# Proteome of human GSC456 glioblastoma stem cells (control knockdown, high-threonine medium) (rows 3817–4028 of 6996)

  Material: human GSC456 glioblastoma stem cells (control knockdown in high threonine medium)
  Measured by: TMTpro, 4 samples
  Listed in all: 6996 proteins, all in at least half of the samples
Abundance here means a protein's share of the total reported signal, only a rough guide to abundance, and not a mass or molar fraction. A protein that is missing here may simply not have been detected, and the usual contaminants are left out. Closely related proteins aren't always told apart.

  SURF4 [57 ppm]
  ISY1 [57 ppm]
  NEIL2 [57 ppm]
  SLC7A5 [56 ppm]
  CDK7 [56 ppm]
  VPS26C [56 ppm]
  GCAT [56 ppm]
  SCAF1 [56 ppm]
  LARP1B [56 ppm]
  TMT1B [56 ppm]
  NCS1 [56 ppm]
  HEBP2 [56 ppm]
  PDLIM7 [56 ppm]
  DPP7 [56 ppm]
  TSPO [56 ppm]
  C11orf68 [56 ppm]
  LRP8 [56 ppm]
  NOVA2 [56 ppm]
  HPS3 [56 ppm]
  ELL [56 ppm]
  STX16 [56 ppm]
  PPM1F [56 ppm]
  SMPD4 [56 ppm]
  IP6K1 [56 ppm]
  ZNF629 [56 ppm]
  MAX [56 ppm]
  HDAC3 [56 ppm]
  PSMA2 [56 ppm]
  ELP3 [56 ppm]
  NRDE2 [56 ppm]
  NAA16 [56 ppm]
  MARS2 [56 ppm]
  WRB-SH3BGR [56 ppm]
  TMEM126A [56 ppm]
  FDX1 [56 ppm]
  CAND2 [56 ppm]
  PIGK [56 ppm]
  RRAGC [56 ppm]
  H2AX [56 ppm]
  MRPL20 [56 ppm]
  ARID2 [55 ppm]
  SALL1 [55 ppm]
  GEMIN8 [55 ppm]
  TTC21B [55 ppm]
  A0A3B3ITS5 DNA polymerase alpha subunit B [55 ppm]
  SDR39U1 [55 ppm]
  C1orf50 [55 ppm]
  METTL7A [55 ppm]
  SIN3B [55 ppm]
  ANKZF1 [55 ppm]
  MRPL41 [55 ppm]
  TFB1M [55 ppm]
  HELZ2 [55 ppm]
  TRIAP1 [55 ppm]
  RENBP [55 ppm]
  EXOSC2 [55 ppm]
  TOMM7 [55 ppm]
  PRPF38B [55 ppm]
  DGCR8 [55 ppm]
  TACC3 [55 ppm]
  TDRKH [55 ppm]
  COMMD10 [55 ppm]
  SIGMAR1 [55 ppm]
  ERCC4 [55 ppm]
  BCAR1 [54 ppm]
  KRR1 [54 ppm]
  SNRNP27 [54 ppm]
  P4HTM [54 ppm]
  CCDC43 [54 ppm]
  TRAM1 [54 ppm]
  EMC3 [54 ppm]
  CEP44 [54 ppm]
  MLLT1 [54 ppm]
  RIN1 [54 ppm]
  RAB5B [54 ppm]
  ABLIM1 [54 ppm]
  RAB43 [54 ppm]
  UQCRFS1 [54 ppm]
  KIF4A [54 ppm]
  HPS6 [54 ppm]
  NDUFS7 [54 ppm]
  CDK9 [54 ppm]
  OXR1 [54 ppm]
  RANBP9 [54 ppm]
  UNC13B [54 ppm]
  SLC35B2 [54 ppm]
  ATP6V0A2 [54 ppm]
  NCSTN [54 ppm]
  RAB5A [54 ppm]
  GGT1 [54 ppm]
  IQCJ-SCHIP1 [54 ppm]
  GPAT4 [54 ppm]
  BECN1 [54 ppm]
  TSEN54 [53 ppm]
  LRP4 [53 ppm]
  SELENOW [53 ppm]
  MORF4L1 [53 ppm]
  ECE1 [53 ppm]
  VPS28 [53 ppm]
  GNB1 [53 ppm]
  RNF31 [53 ppm]
  BAG4 [53 ppm]
  STRBP [53 ppm]
  GATC [53 ppm]
  ATP6V1D [53 ppm]
  RIMOC1 [53 ppm]
  FRMD4A [53 ppm]
  TTC38 [53 ppm]
  MRPL40 [53 ppm]
  ELP4 [53 ppm]
  JMY [53 ppm]
  FTSJ1 [53 ppm]
  MRPS18A [53 ppm]
  SP100 [53 ppm]
  TUT7 [53 ppm]
  TANC1 [53 ppm]
  TTI2 [53 ppm]
  ASPSCR1 [53 ppm]
  TTC5 [53 ppm]
  LRWD1 [53 ppm]
  MBLAC2 [53 ppm]
  ATM [53 ppm]
  DDX56 [53 ppm]
  CIAO2B [53 ppm]
  SMAD2 [53 ppm]
  CHKA [53 ppm]
  UCHL3 [53 ppm]
  DCTD [53 ppm]
  NDUFAF3 [53 ppm]
  RAB29 [52 ppm]
  KLC4 [52 ppm]
  RHOG [52 ppm]
  ARHGEF6 [52 ppm]
  KPNA3 [52 ppm]
  SQLE [52 ppm]
  SOS1 [52 ppm]
  ORC5 [52 ppm]
  TMEM181 [52 ppm]
  DDHD1 [52 ppm]
  ELOA [52 ppm]
  BOLA3 [52 ppm]
  COLGALT2 [52 ppm]
  CD276 [52 ppm]
  TRAPPC8 [52 ppm]
  C16orf58 [52 ppm]
  FAS [52 ppm]
  PLEKHO2 [52 ppm]
  ORC3 [52 ppm]
  NOL3 [52 ppm]
  B4GAT1 [52 ppm]
  USP4 [52 ppm]
  METTL1 [52 ppm]
  HAX1 [52 ppm]
  VPS39 [52 ppm]
  ISCA2 [52 ppm]
  DOK1 [52 ppm]
  MAPK10 [52 ppm]
  RCOR3 [52 ppm]
  SLC12A7 [52 ppm]
  MAGED1 [52 ppm]
  RANBP10 [52 ppm]
  JAM3 [52 ppm]
  KEAP1 [52 ppm]
  POLR1F [52 ppm]
  LEO1 [52 ppm]
  GNL3L [52 ppm]
  TRMT11 [52 ppm]
  CCP110 [52 ppm]
  ANKRD54 [52 ppm]
  IRF2BP2 [52 ppm]
  SURF2 [52 ppm]
  ENTPD5 [52 ppm]
  INTS4 [52 ppm]
  NFATC2IP [51 ppm]
  CRELD2 [51 ppm]
  NCOA6 [51 ppm]
  ATAD3B [51 ppm]
  COX15 [51 ppm]
  NANP [51 ppm]
  TSC2 [51 ppm]
  KIAA2013 [51 ppm]
  SLC26A6 [51 ppm]
  SMOC1 [51 ppm]
  NDC1 [51 ppm]
  IFT122 [51 ppm]
  COPS8 [51 ppm]
  HDDC3 [51 ppm]
  NCOR2 [51 ppm]
  ASCC1 [51 ppm]
  NDUFB7 [51 ppm]
  C3orf38 [51 ppm]
  MORC3 [51 ppm]
  SS18 [51 ppm]
  LAMTOR3 [51 ppm]
  RFX5 [51 ppm]
  PIEZO1 [51 ppm]
  EHMT2 [51 ppm]
  TVP23B [51 ppm]
  DAXX [51 ppm]
  STRIP1 [51 ppm]
  EP400 [51 ppm]
  LMBRD2 [51 ppm]
  S100A16 [51 ppm]
  PARVB [51 ppm]
  TXNDC16 [51 ppm]
  ITPRID2 [51 ppm]
  PARG [51 ppm]
  ACBD6 [51 ppm]
  FIS1 [50 ppm]
  CMC2 [50 ppm]
  RAPGEF2 [50 ppm]
  HERC1 [50 ppm]